# MVK, Mevalonate kinase, Oryctolagus cuniculus [A0A5F9DNZ0]

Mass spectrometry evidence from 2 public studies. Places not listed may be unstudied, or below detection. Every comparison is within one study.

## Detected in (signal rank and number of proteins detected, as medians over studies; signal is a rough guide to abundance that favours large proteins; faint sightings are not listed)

liver	no. 410 of 1100 (1 study)
liver (Oryctolagus cuniculus with Rabbit haemorrhagic disease virus)	no. 500 of 1200 (1 study)
heart left ventricle	no. 2700 of 4300 (1 study)